LNP1, Endoplasmic reticulum junction formation protein lunapark, Saccharomyces cerevisiae

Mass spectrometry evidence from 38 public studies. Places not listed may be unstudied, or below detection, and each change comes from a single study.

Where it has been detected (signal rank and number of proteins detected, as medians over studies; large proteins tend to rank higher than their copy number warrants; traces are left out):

- colonies	no. 1700 of 2500 (1 study)
- cultured cells	no. 2100 of 3800 (33 studies, middle half 1800 to 2400)

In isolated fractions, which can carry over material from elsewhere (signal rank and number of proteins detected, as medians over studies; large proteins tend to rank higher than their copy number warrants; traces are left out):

- cultured cells, ER membranes, Rtn1 immunoisolation	no. 98 of 1600 (1 study)
- cultured cells, ER membranes, Elo3 immunoisolation	no. 260 of 2100 (1 study)
- cultured cells, carbonate-washed membranes	no. 460 of 2900 (1 study)
- cultured cells, 6,000 g pellet	no. 1000 of 4000 (1 study)
- cultured cells, 3,000 g pellet	no. 1200 of 3900 (1 study)
- cultured cells, 1,000 g pellet	no. 1200 of 3900 (1 study)

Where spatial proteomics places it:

- endoplasmic reticulum	yeast cells

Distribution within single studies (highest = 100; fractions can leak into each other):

- fractions of cultured cells: ER membranes, Rtn1 immunoisolation 100, carbonate-washed membranes 16, crude membranes 5, whole 2
- fractions of cultured cells: 6,000 g pellet 100, 3,000 g pellet 96, 1,000 g pellet 77, 12,000 g pellet 48, down to 24,000 g pellet 9

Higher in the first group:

- wild-type Saccharomyces cerevisiae cells grown in SCD medium; tunicamycin (4 h) vs untreated: 1.7-fold (n=4)
- wild-type Saccharomyces cerevisiae cells grown in SCD medium; tunicamycin (4 h) vs untreated, in rpn4 deletion cells: 1.6-fold (n=4)
- Saccharomyces cerevisiae chemostat cultures at dilution rate 0.2 per hour; nitrogen limitation (C/N 50) vs carbon limitation: 1.3-fold (n=2)

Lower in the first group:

- clarified lysate of Saccharomyces cerevisiae BY4742 cells from log-phase culture; desiccated and rehydrated soluble fraction vs total lysate: 2.4-fold (n=3)

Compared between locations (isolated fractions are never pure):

- Saccharomyces cerevisiae cells expressing Elo3 bait grown in SCD complete medium; Elo3-isolated ER membranes vs whole cell lysate: 23-fold higher (n=3)
- Saccharomyces cerevisiae cells expressing Rtn1 bait grown in SCD complete medium; Rtn1-isolated ER membranes vs whole cell lysate: 25-fold higher (n=3)

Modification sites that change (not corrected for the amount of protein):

- S145 phosphorylation (P38878): Saccharomyces cerevisiae wild-type cells grown in synthetic dextrose complete medium; nitrogen starvation vs exponential growth, wild type: 1.6-fold higher (n=6)